== GAUT4 (Probable galacturonosyltransferase 4), Arabidopsis thaliana ==

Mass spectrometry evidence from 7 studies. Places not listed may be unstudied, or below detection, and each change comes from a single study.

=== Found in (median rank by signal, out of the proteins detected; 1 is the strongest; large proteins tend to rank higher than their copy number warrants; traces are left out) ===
embryo | no. 860 of 1900 (1 study)
whole plant | no. 4100 of 10000 (1 study)
seedling | no. 3300 of 4800 (2 studies, 3200 to 3500)

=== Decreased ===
imbibed (48 h) vs after-ripened seeds, monosomal fraction [seeds of Arabidopsis thaliana accession Cvi-0]: quantified only in Cvi AR mono (n=3)
Cvi-0 vs Col-0, imbibed seeds, polysomal fraction [seeds of Arabidopsis thaliana accession Cvi-0 vs seeds of Arabidopsis thaliana accession Col-0]: 3.4× (n=3)
24 h white light vs 0 h (etiolated) [whole seedlings of Arabidopsis thaliana Col-0 grown 3 days in the dark]: 1.9× (n=3)
48 h white light vs 0 h (etiolated) [whole seedlings of Arabidopsis thaliana Col-0 grown 3 days in the dark]: 2.6× (n=3)
72 h white light vs 0 h (etiolated) [whole seedlings of Arabidopsis thaliana Col-0 grown 3 days in the dark]: 2× (n=3)
96 h white light vs 0 h (etiolated) [whole seedlings of Arabidopsis thaliana Col-0 grown 3 days in the dark]: 3.3× (n=3)
150 mM NaCl for 2 days vs untreated, in Col-0 [seedlings of Arabidopsis thaliana Col-0]: 2× (n=3)
light-grown vs dark-grown [Arabidopsis thaliana cell suspension cultures]: 1.7× (n=4)

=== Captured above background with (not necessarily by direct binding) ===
AHA-labelled click enrichment vs no-AHA control [click-enriched newly synthesized proteins from Arabidopsis thaliana seedlings]: 2.9× (n=4)